**rpoB (DNA-directed RNA polymerase subunit beta), Arabidopsis thaliana**

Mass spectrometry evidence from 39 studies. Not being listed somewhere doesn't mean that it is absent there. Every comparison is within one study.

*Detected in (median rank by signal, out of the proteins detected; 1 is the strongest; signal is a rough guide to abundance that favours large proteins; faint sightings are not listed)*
- rosette; no. 1300 of 4600 (2 studies, 1100 to 1500)
- seedling; no. 1500 of 4300 (15 studies, middle half 1300 to 1800)
- shoot; no. 1700 of 4400 (5 studies, 1200 to 2700)
- leaf; no. 1600 of 3200 (3 studies, 1000 to 2800)
- whole plant; no. 2100 of 4600 (5 studies, 1200 to 2900)
- seed; no. 5000 of 7800 (1 study)

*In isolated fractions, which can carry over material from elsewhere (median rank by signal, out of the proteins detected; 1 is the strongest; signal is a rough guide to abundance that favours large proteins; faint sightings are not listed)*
- inflorescence, nuclei-enriched extract; no. 340 of 3200 (1 study)
- leaf, chloroplasts; no. 230 of 1400 (1 study)
- leaf nuclei, nuclear extract; no. 280 of 1600 (1 study)
- leaf, cell wall; no. 400 of 2300 (1 study)
- shoot, thylakoids; no. 570 of 2600 (1 study)
- chloroplasts; no. 940 of 3700 (1 study)

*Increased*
- seeds of Arabidopsis thaliana accession Col-0; imbibed (48 h) vs after-ripened seeds, monosomal fraction: 4.2× (n=3)
- whole seedlings of Arabidopsis thaliana Col-0 grown 3 days in the dark; 24 h white light vs 0 h (etiolated): 2.1× (n=3)
- whole seedlings of Arabidopsis thaliana Col-0 grown 3 days in the dark; 48 h white light vs 0 h (etiolated): 2.6× (n=3)
- whole seedlings of Arabidopsis thaliana Col-0 grown 3 days in the dark; 72 h white light vs 0 h (etiolated): 2.1× (n=3)
- whole seedlings of Arabidopsis thaliana Col-0 grown 3 days in the dark; 96 h white light vs 0 h (etiolated): 1.9× (n=3)
- Arabidopsis thaliana cell suspension cultures; light-grown vs dark-grown: 1.7× (n=4)

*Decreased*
- seeds of Arabidopsis thaliana accession Cvi-0 vs seeds of Arabidopsis thaliana accession Col-0; Cvi-0 vs Col-0, imbibed seeds, monosomal fraction: 8.8× (n=3)
- seeds of Arabidopsis thaliana accession Cvi-0 vs seeds of Arabidopsis thaliana accession Col-0; Cvi-0 vs Col-0, imbibed seeds, polysomal fraction: 6.4× (n=3)
- 3-day-old Arabidopsis thaliana seedlings; bpg2-2 mutant vs wild type: 1.8× (n=3)
- 3-day-old Arabidopsis thaliana seedlings; heterozygous uS10c deletion vs wild type: 2.4× (n=3)
- 3-day-old Arabidopsis thaliana seedlings; bpg2 mutant with heterozygous uS10c deletion vs wild type: 11× (n=3)
- 6-day-old Arabidopsis thaliana Col-0 seedlings; lincomycin vs untreated, in Col-0: quantified only in Col-0 control (n=3)
- 6-day-old Arabidopsis thaliana gun1-102 mutant seedlings; lincomycin vs untreated, in gun1-102 mutant: quantified only in gun1 control (n=3)
- whole Arabidopsis thaliana plants; var1-1 mutant vs wild type, under cold stress at 12 °C: 1.7× (n=3)
- Arabidopsis thaliana Col-0 plants; carbon starvation vs control with carbon: 2.8× (n=4)
- Arabidopsis thaliana Col-0 plants; nitrogen starvation vs control with nitrogen: 11× (n=4)
- Arabidopsis thaliana plants; carbon starvation vs control with carbon, in atg5 knockout: 1.8× (n=4)
- Arabidopsis thaliana plants; nitrogen starvation vs control with nitrogen, in atg5 knockout: 67× (n=4); this study has 2 more such comparisons

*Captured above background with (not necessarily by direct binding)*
- anti-GFP pull-downs from leaves of adult Arabidopsis thaliana plants inoculated with Pseudomonas syringae pv. tomato DC3000 hrcC-; YFP-RH3 pull-down vs untransformed control, Pst DC3000 hrcC- inoculated: 7.8× (n=3)
- anti-GFP pull-downs from leaves of adult Arabidopsis thaliana plants inoculated with Pseudomonas syringae pv. tomato DC3000 (HopZ1a); YFP-RH3 pull-down vs untransformed control, Pst DC3000 (HopZ1a) inoculated: 3.9× (n=3)
- streptavidin pull-downs of biotinylated proteins from Arabidopsis thaliana seedlings expressing TurboID; ERC1-TurboID pull-down vs TurboID alone: 3.2× (n=3)